ANKRD13A Ankyrin repeat domain-containing protein 13A in Homo sapiens (entries 1 to 217 of 434)

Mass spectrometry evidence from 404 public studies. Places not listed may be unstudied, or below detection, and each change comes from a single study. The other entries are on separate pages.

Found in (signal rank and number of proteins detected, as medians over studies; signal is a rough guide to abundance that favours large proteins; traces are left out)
* dental pulp stem cells — #570 of 4400 (1 study)
* BJ-5ta cells — #1200 of 6400 (1 study)
* head and neck squamous cell carcinoma tumor — #1500 of 9200 (1 study)
* neutrophils — #940 of 3100 (4 studies, 860 to 1200)
* placenta barrier model — #1400 of 7000 (1 study)
* iPSC-derived midbrain progenitor cells — #1400 of 6700 (1 study)
* OECM-1 cells — #1500 of 6700 (1 study)
* jejunal enterocytes — #1500 of 6200 (1 study)
* A1847 cells — #1300 of 4400 (1 study)
* HMy2.C1R cells — #1800 of 7700 (1 study)
* MRC-5 cells (Homo sapiens with Simian adenovirus Y25 with Severe acute respiratory syndrome coronavirus 2) — #1700 of 5900 (1 study)
* blood neutrophils — #1400 of 3900 (8 studies, middle half 1100 to 1700)
* MRC-5 cells — #1500 of 4700 (2 studies, 1100 to 2000)
* meibomian gland carcinoma cells — #1400 of 3800 (1 study)
* myoblasts — #1400 of 3400 (1 study)
* myoblasts (Homo sapiens with Zika virus) — #1300 of 3300 (1 study)
* glioma stem cells — #2200 of 8500 (2 studies, 1600 to 2700)
* CD4+CCR6+ T cells — #1700 of 5000 (1 study)
* organotypic epidermis — #2000 of 6700 (1 study)
* hTERT RPE-1 cells — #2200 of 7800 (2 studies, 2100 to 2300)
* Panc 10.05 cells — #1900 of 5500 (1 study)
* sputum — #1300 of 2600 (1 study)
* OVCAR-8 cells — #2000 of 6300 (2 studies, 1900 to 2100)
* 1BR3-hTERT cells — #2200 of 7400 (1 study)
* cancer-associated fibroblasts — #2200 of 6700 (2 studies, 1700 to 2600)
* memory T cells — #2000 of 5500 (1 study)
* IMR-90 cells — #2300 of 7500 (1 study)
* skin fibroblasts — #1800 of 4300 (8 studies, middle half 1600 to 1900)
* myotubes — #1900 of 4800 (1 study)
* bone marrow stromal stem cells — #1700 of 3700 (1 study)
* Ramos cells — #2100 of 5500 (4 studies, 1700 to 2800)
* MDA-MB-415 cells — #1800 of 4000 (1 study)
* NALM-6 cells — #2600 of 8100 (1 study)
* SaOS-2 cells — #2400 of 7000 (1 study)
* Tig120 fibroblasts — #1700 of 3500 (1 study)
* monocytes (Homo sapiens with Zika virus) — #1600 of 2800 (1 study)
* naive T cells — #2200 of 5400 (1 study)
* low-density neutrophils — #1700 of 3200 (1 study)
* hepatic stellate cells — #2400 of 6400 (1 study)
* 1321N1 cells — #3200 of 11000 (1 study)
* olfactory neuroepithelial cells — #1700 of 2900 (1 study)
* peripheral blood mononuclear cells — #2400 of 6100 (4 studies, 1400 to 2800)
* HFF-1 cells — #2300 of 5400 (3 studies, 1800 to 3500)
* foreskin fibroblasts — #2200 of 4900 (2 studies, 1500 to 2800)
* dermal fibroblasts — #2400 of 5800 (7 studies, 1500 to 3100)
* tonsil — #2200 of 5000 (1 study)
* ARPE-19 cells — #2500 of 6600 (2 studies, 1900 to 3100)
* RCC4 cells — #2500 of 6300 (1 study)
* AC16 cells — #2500 of 6500 (2 studies, 2400 to 2600)
* TIG-3 cells — #2600 of 6700 (1 study)
* thyroid gland — #2000 of 4000 (1 study)
* LX-2 cells — #2700 of 7300 (2 studies, 2600 to 2700)
* intermediate monocytes — #2000 of 4100 (1 study)
* pancreatic stellate cells — #2100 of 4200 (1 study)
* SNU-423 cells — #2600 of 6600 (1 study)
* bronchoalveolar lavage fluid — #2200 of 4600 (1 study)
* CD34+ hematopoietic stem/progenitor cells — #2700 of 7000 (1 study)
* coronary artery smooth muscle cells — #2000 of 3600 (2 studies, 1700 to 2200)
* keratinocytes — #2200 of 4400 (2 studies, 1200 to 3100)
* HFFF2 cells — #2700 of 6700 (1 study)
* BT-20 cells — #2600 of 6000 (2 studies, 1900 to 3200)
* hTERT-BJ-5ta fibroblasts — #1600 of 2300 (1 study)
* kidney — #2700 of 6400 (1 study)
* OE33 cells — #2500 of 5500 (1 study)
* RC-K8 cells — #3000 of 7800 (1 study)
* monocytes — #2000 of 3400 (2 studies, 1500 to 2400)
* Burkitt lymphoma tumor — #2400 of 4900 (1 study)
* HFF-1 cells (Homo sapiens with Human betaherpesvirus 5) — #2400 of 5100 (1 study)
* TEX cells — #2800 of 6800 (1 study)
* 2-cell embryo — #2700 of 6100 (1 study)
* T cells — #2200 of 4200 (2 studies, 2100 to 2400)
* iPSC-derived microglia — #2800 of 6700 (2 studies, 2000 to 3600)
* KGN cells — #2200 of 4100 (3 studies, 2200 to 2400)
* KM12L4a cells — #2600 of 5600 (1 study)
* synovial fibroblasts — #2700 of 6000 (1 study)
* testis — #2700 of 5700 (1 study)
* trophectoderm stem cells — #1900 of 3000 (1 study)
* skin organoid epidermis — #3000 of 7100 (1 study)
* intestinal epithelial cell monolayers — #2600 of 5500 (1 study)
* vertebra bone marrow — #2600 of 5400 (1 study)
* mobilized peripheral blood CD34+ cells — #3200 of 8300 (1 study)
* chronic lymphocytic leukemia cells — #2200 of 3800 (3 studies, 1600 to 2200)
* tear fluid — #2000 of 3200 (2 studies, 1900 to 2200)
* MEL202 R625G-DEG cells — #3300 of 7900 (1 study)
* CD4+ T cells — #3200 of 7700 (2 studies, 2900 to 3600)
* fibroblasts (Homo sapiens with Murine respirovirus) — #3100 of 7300 (1 study)
* H441 cells — #3200 of 7700 (2 studies, 3200 to 3300)
* AML cells — #2800 of 5700 (3 studies, 2600 to 3200)
* PEO1 cells — #3000 of 6300 (1 study)
* A-498 cells — #3300 of 7400 (1 study)
* cardiac fibroblasts — #2400 of 3900 (1 study)
* fibroblasts — #3100 of 6800 (5 studies, 2000 to 4000)
* iPSC-derived astrocytes — #3200 of 6900 (2 studies, 2500 to 3900)
* kidney tubular epithelial cells — #3700 of 9200 (1 study)
* KBM-7 cells — #3300 of 7500 (1 study)
* jejunal mucosa — #3100 of 6400 (1 study)
* platelets — #2400 of 3800 (2 studies, 2100 to 2600)
* AML blasts — #2900 of 5800 (2 studies, 2400 to 3400)
* vertebra — #2900 of 5700 (1 study)
* pelvis — #2800 of 5400 (1 study)
* NCI-H1975 cells — #3400 of 7900 (1 study)
* brown adipocytes — #2100 of 3100 (1 study)
* skull — #2800 of 5100 (1 study)
* skin-derived mast cells — #2500 of 4100 (1 study)
* luminal progenitor cells — #3000 of 5800 (1 study)
* hepatocytes — #2500 of 4100 (1 study)
* GAMG cells — #3300 of 7000 (2 studies, 2800 to 3700)
* ML-2 cells — #3000 of 5800 (1 study)
* lung microvascular endothelial cells — #2700 of 4600 (1 study)
* bone marrow mesenchymal stromal cells — #3000 of 5800 (1 study)
* skeletal muscle myotubes — #2300 of 3400 (2 studies, 2300 to 2400)
* sperm — #3300 of 6800 (2 studies, 3100 to 3400)
* mesenchymal stem cells — #3400 of 7200 (2 studies, 2500 to 4300)
* soleus muscle — #3000 of 5800 (1 study)
* iPSC-derived neurons — #3300 of 6900 (3 studies, 2800 to 3500)
* VCaP cells — #3300 of 7100 (1 study)
* leukemic stem/progenitor cells — #3600 of 7800 (1 study)
* HFFF-TERT fibroblasts (Homo sapiens with Vaccinia virus) — #3400 of 6900 (2 studies, 2800 to 3900)
* blood — #2300 of 3400 (1 study)
* QH cells — #2400 of 3500 (1 study)
* monocyte-derived mature dendritic cells — #2500 of 3900 (1 study)
* NCI-H292 cells — #3200 of 6000 (1 study)
* HFFF-TERT fibroblasts — #3400 of 6900 (2 studies, 2900 to 3900)
* SUM159PT cells — #3200 of 5800 (2 studies, 2500 to 3800)
* enteroids — #3300 of 6300 (1 study)
* SEM cells — #3700 of 8100 (1 study)
* monocyte-derived mature dendritic cells (Homo sapiens with Human alphaherpesvirus 1) — #2600 of 3900 (1 study)
* jejunal enteroids — #3400 of 6700 (1 study)
* mature monocyte-derived dendritic cells (Homo sapiens with human herpesvirus 1) — #2600 of 3800 (1 study)
* renal proximal tubular epithelial cells — #3600 of 7500 (1 study)
* HFFF-TERT fibroblasts (Homo sapiens with human cytomegalovirus) — #3600 of 7300 (1 study)
* lung — #3900 of 8800 (3 studies, 2900 to 4700)
* colon mucosa — #2900 of 4900 (1 study)
* esophagus — #3300 of 6000 (1 study)
* SCC13 cells — #2800 of 4400 (1 study)
* ME-1 cells — #3200 of 5800 (1 study)
* renal proximal tubular epithelial cells (Homo sapiens with BK polyomavirus) — #3700 of 7500 (1 study)
* bronchial epithelial cells (Homo sapiens with Severe acute respiratory syndrome-related coronavirus) — #3100 of 5400 (1 study)
* pancreatic islets — #3500 of 6900 (1 study)
* K562 cells — #3600 of 7000 (14 studies, middle half 3200 to 4200)
* DU145 cells — #3400 of 6200 (2 studies, 2600 to 4200)
* patient-derived tumoroids — #3500 of 6600 (1 study)
* trophoblast stem cells — #2800 of 4400 (1 study)
* U-87 MG cells — #3800 of 7900 (2 studies, 3800 to 3900)
* RKO cells — #3500 of 6500 (6 studies, 1900 to 4400)
* lentoid bodies — #4000 of 8700 (1 study)
* T47D cells — #3300 of 5800 (2 studies, 2500 to 4100)
* Hep3B2.1-7 cells — #3600 of 6600 (1 study)
* germinal vesicle oocytes — #3400 of 6000 (1 study)
* colon — #3000 of 4800 (3 studies, 2800 to 4100)
* MOLT-4 cells — #3400 of 6100 (1 study)
* MAST109 cells — #4100 of 8700 (1 study)
* mesangial cells — #3600 of 6800 (1 study)
* OCI-Ly1 cells — #3900 of 7900 (1 study)
* valve interstitial cells — #3800 of 7600 (1 study)
* AC16 cells (Homo sapiens with Severe acute respiratory syndrome coronavirus 2) — #2900 of 4400 (1 study)
* PNT1A cells — #3200 of 5300 (1 study)
* liver sinusoidal endothelial cells — #3700 of 6800 (1 study)
* monocyte-derived macrophages — #3400 of 5800 (3 studies, 2600 to 3800)
* Flp-In 293 cells — #3900 of 7700 (1 study)
* bronchial epithelial cells (Homo sapiens with Severe acute respiratory syndrome coronavirus 2) — #3300 of 5400 (1 study)
* NB4 cells — #3100 of 4900 (2 studies, 2500 to 3800)
* KM12 cells — #2900 of 4300 (1 study)
* KCNR cells — #4200 of 8700 (1 study)
* Hs 578T cells — #3300 of 5500 (1 study)
* colorectal cancer organoids — #3600 of 6400 (1 study)
* fibroblasts (Homo sapiens with Human betaherpesvirus 5) — #3700 of 6900 (1 study)
* MM.1S cells — #4100 of 8300 (1 study)
* ES-2 cells — #3100 of 4800 (1 study)
* BLM cells — #4000 of 7700 (1 study)
* U1 cells (Homo sapiens with Human immunodeficiency virus 1) — #3600 of 6400 (1 study)
* EOL-1 cells — #3500 of 5900 (1 study)
* OCI-AML5 cells — #3500 of 5900 (1 study)
* MD55A3 cells — #4000 of 7700 (1 study)
* colon cancer cells — #3600 of 6100 (1 study)
* HL-60 cells — #3500 of 5700 (3 studies, 3000 to 3500)
* dermal microvascular endothelial cells — #3700 of 6500 (1 study)
* iPSC-derived dopaminergic neurons — #4300 of 8800 (1 study)
* induced neurons — #4000 of 7600 (3 studies, 3700 to 4400)
* THP-1 cells — #3100 of 4400 (3 studies, 2800 to 3800)
* RS4;11 cells — #3500 of 5800 (1 study)
* LNCaP cells — #3800 of 6700 (3 studies, 3700 to 4200)
* pelvis bone marrow — #3400 of 5500 (1 study)
* PC-3 cells — #3700 of 6400 (7 studies, 2200 to 4200)
* cultured cancer cells — #4200 of 8300 (1 study)
* Mast97 cells — #4400 of 8700 (1 study)
* OCI-AML2 cells — #3400 of 5200 (2 studies, 2600 to 4200)
* peripheral blood leukemia cells — #3500 of 5700 (2 studies, 3100 to 4000)
* bone marrow mesenchymal stem cells — #3500 of 5500 (2 studies, 2400 to 4600)
* kidney tubulointerstitium — #3900 of 6800 (1 study)
* SK-MEL-147 cells — #4200 of 8000 (1 study)
* SET-2 cells — #3700 of 5900 (1 study)
* breast tumor — #3600 of 5800 (2 studies, 2800 to 4400)
* skin — #3300 of 4800 (1 study)
* bronchial epithelial cells — #3500 of 5500 (1 study)
* MDA-MB-231 cells — #4000 of 6800 (10 studies, middle half 3300 to 4700)
* MOLM-13 cells — #4200 of 7600 (2 studies, 3600 to 4800)
* peripheral blood AML blasts — #3600 of 5500 (1 study)
* urothelial cells (Homo sapiens with BK polyomavirus) — #4200 of 7500 (1 study)
* Jurkat cells — #4200 of 7500 (9 studies, middle half 3400 to 4800)
* NB1 cells — #4500 of 8300 (2 studies, 3600 to 5400)
* U937 cells — #4100 of 6800 (2 studies, 3400 to 4800)
* HFFF-TERT fibroblasts (Homo sapiens with Human betaherpesvirus 5) — #4100 of 7000 (2 studies, 3100 to 5100)
* WM239A cells — #4200 of 7200 (1 study)
* urothelial cells — #4300 of 7500 (1 study)
* retinal pigment epithelium — #4200 of 7100 (1 study)
* MDA-MB-468 cells — #4600 of 8800 (2 studies, 4500 to 4800)
* lymphoma cell lines — #4700 of 9100 (1 study)
* brain — #4000 of 6300 (1 study)
* HT-1080 cells — #4600 of 8500 (2 studies, 4100 to 5100)
* A431 cells — #4500 of 8000 (2 studies, 4300 to 4600)
* iPSC-derived macrophages — #4800 of 9100 (1 study)
* MV4-11 cells — #4100 of 6700 (5 studies, 2200 to 4800)
* CD4+ CAR-T cells — #3600 of 5100 (1 study)
* BT-474 cells — #4300 of 7300 (2 studies, 2600 to 6000)
* LPS141 cells — #4100 of 6600 (1 study)
* D283 Med cells — #4900 of 9600 (1 study)